**AZF1, Transcription factor AZF1, Saccharomyces cerevisiae [P41696]**

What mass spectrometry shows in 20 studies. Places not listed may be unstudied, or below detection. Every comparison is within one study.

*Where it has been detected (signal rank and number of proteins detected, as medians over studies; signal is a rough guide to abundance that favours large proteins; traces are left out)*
• colonies [#1200 of 2500 (1 study)]
• meiotic cells [#1700 of 2600 (1 study)]
• cultured cells [#2500 of 3900 (8 studies, middle half 2200 to 2800)]

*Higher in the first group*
• 2 h glycerol at 37°C vs glucose, wild type — Saccharomyces cerevisiae BY4741 cells — 1.6-fold (n=4)
• glucose starvation in SC medium for 20 h vs exponential growth in glucose medium — haploid Saccharomyces cerevisiae cells grown in SCD medium — 1.9-fold (n=4)
• prior heat shock vs no heat shock, 1 h glucose starvation — haploid Saccharomyces cerevisiae cells grown in SCD medium — 2-fold (n=4)
• prior heat shock vs no heat shock, 20 h glucose starvation — haploid Saccharomyces cerevisiae cells grown in SCD medium — 2.4-fold (n=4)

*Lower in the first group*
• Zeocin vs untreated, in wild-type cells — chromatin fraction of alpha-factor G1-arrested Saccharomyces cerevisiae cells — 2.7-fold (n=3)
• 30 min recovery vs YPE growth, wild type — Saccharomyces cerevisiae cells — 2-fold (n=3)
• 2 h recovery vs YPE growth, wild type — Saccharomyces cerevisiae cells — 3.5-fold (n=3)
• atg13 pho81 double deletion vs wild type, both under nitrogen starvation — Saccharomyces cerevisiae W303-derived yeast cells — 1.5-fold (n=3)

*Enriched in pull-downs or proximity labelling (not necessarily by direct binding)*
• HA-PUB1 WT pull-down vs background control pull-down — anti-HA pull-downs from Saccharomyces cerevisiae cell lysates — 4.4-fold (n=5)
• Tpk1-TurboID pull-down vs wild type without TurboID — streptavidin pull-downs from Saccharomyces cerevisiae cells — 5.6-fold (n=2)
• Tpk2-TurboID pull-down vs wild type without TurboID — streptavidin pull-downs from Saccharomyces cerevisiae cells — 26-fold (n=2)

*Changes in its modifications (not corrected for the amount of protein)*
• S110 phosphorylation (P41696): nitrogen starvation vs exponential growth, wild type — Saccharomyces cerevisiae wild-type cells grown in synthetic dextrose complete medium — 3.7-fold higher (n=6)
• S113 phosphorylation (P41696): nitrogen starvation vs exponential growth, wild type — Saccharomyces cerevisiae wild-type cells grown in synthetic dextrose complete medium — 1.9-fold higher (n=6)
• S128 phosphorylation (P41696): nitrogen starvation vs exponential growth, wild type — Saccharomyces cerevisiae wild-type cells grown in synthetic dextrose complete medium — 6.6-fold higher (n=6)
• S128 phosphorylation (P41696): starvation vs exponential growth — Saccharomyces cerevisiae BY4741 cells — 6.7-fold higher (n=2)
• S187 phosphorylation (P41696): npr1 deletion vs wild type, both treated with rapamycin for 1 h — Saccharomyces cerevisiae cells grown in synthetic dextrose complete medium — 12-fold higher (n=3)
• S187 phosphorylation (P41696): rapamycin for 1 h vs untreated, in npr1 deletion cells — Saccharomyces cerevisiae cells grown in synthetic dextrose complete medium — 2.7-fold higher (n=3)
• S191 phosphorylation (P41696): nitrogen starvation vs exponential growth, wild type — Saccharomyces cerevisiae wild-type cells grown in synthetic dextrose complete medium — 3.4-fold higher (n=6)
• S227 phosphorylation (P41696): 8 days of starvation vs exponential growth, both untreated — Saccharomyces cerevisiae cells grown in SD medium — quantified only in day 8 untreated (n=3)
• S227 phosphorylation (P41696): starvation vs exponential growth — Saccharomyces cerevisiae BY4741 cells — 5.7-fold higher (n=2)
• S321 phosphorylation (P41696): nitrogen starvation vs exponential growth, wild type — Saccharomyces cerevisiae wild-type cells grown in synthetic dextrose complete medium — 4.2-fold higher (n=6)
• S325 phosphorylation (P41696): rapamycin for 1 h vs untreated, in npr1 deletion cells — Saccharomyces cerevisiae cells grown in synthetic dextrose complete medium — 1.7-fold higher (n=3)
• S325 phosphorylation (P41696): nitrogen starvation vs exponential growth, wild type — Saccharomyces cerevisiae wild-type cells grown in synthetic dextrose complete medium — 2.5-fold higher (n=6)
• S61 phosphorylation (P41696): rapamycin for 1 h vs untreated, in npr1 deletion cells — Saccharomyces cerevisiae cells grown in synthetic dextrose complete medium — 2.4-fold higher (n=3)
• S61 phosphorylation (P41696): nitrogen starvation vs exponential growth, wild type — Saccharomyces cerevisiae wild-type cells grown in synthetic dextrose complete medium — 3.3-fold higher (n=6)
• T111 phosphorylation (P41696): nitrogen starvation vs exponential growth, wild type — Saccharomyces cerevisiae wild-type cells grown in synthetic dextrose complete medium — 2.9-fold higher (n=6)